# FUT1 – Galactoside alpha-(1,2)-fucosyltransferase 1 in Homo sapiens

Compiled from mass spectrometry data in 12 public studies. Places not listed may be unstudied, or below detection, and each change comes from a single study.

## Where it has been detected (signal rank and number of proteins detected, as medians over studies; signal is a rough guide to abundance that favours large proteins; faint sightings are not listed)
- exocrine pancreas parenchyma | rank 2800 of 5900 (1 study)
- COR-L24 cells | rank 5700 of 8500 (1 study)

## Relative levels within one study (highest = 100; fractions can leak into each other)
- MCF7 cells 100, HCC1143 cells 96, BT-20 cells 78, HCC1419 cells 78, down to MDA-MB-157 cells 43

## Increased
- cultured human cells | covalent PIN1 inhibitor CL41 vs DMSO | 1.5× (n=2)
- cultured human cells | covalent PIN1 inhibitor CL71 vs DMSO | 1.3× (n=2)
- human HCT116 cells with auxin-inducible degron-tagged UPF1 | auxin-induced UPF1 depletion (12 h) vs DMSO | 1.6× (n=3)
- human HCT116 cells with auxin-inducible degron-tagged UPF1 | auxin-induced UPF1 depletion (15 h) vs DMSO | 2× (n=5)
- human HCT116 cells with auxin-inducible degron-tagged UPF1 | auxin-induced UPF1 depletion (24 h) vs DMSO | 1.7× (n=4)
- human HEK cells with inducible His-tagged SPG7 | doxycycline-induced SPG7 E409Q vs uninduced (DMSO) | 2.7× (n=5)
- human HT29 colorectal cancer cells | PHD2 and GSTP1 double knockout vs control | 1.6× (n=3)
- human KOLF2.1J iPSCs differentiated into neurons in culture | day 3 of neuronal differentiation vs undifferentiated iPSCs | 15× (n=5)
- human KOLF2.1J iPSCs differentiated into neurons in culture | day 7 of neuronal differentiation vs undifferentiated iPSCs | 2.5× (n=5)
- lysosomes isolated by Lyso-IP from human K562 CRISPRi cells (total lysosomal extract) | ATP6V1E1 knockdown vs non-targeting control | 5.5× (n=3)
- human LNCaP cells | compound T (48 h) vs DMSO | 2.6× (n=3)
- human MEG-01 megakaryoblastic cells | wild-type FLI1 overexpression vs empty vector | 1.7× (n=4)

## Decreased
- human hiPSC-derived Ngn2-induced neurons vs human hiPSCs | Ngn2-induced neurons (18 days) vs hiPSCs | 4.8× (n=2)
- lysosomes isolated by Lyso-IP from human K562 CRISPRi cells (total lysosomal extract) | MYLIP knockdown vs non-targeting control | 5.2× (n=3)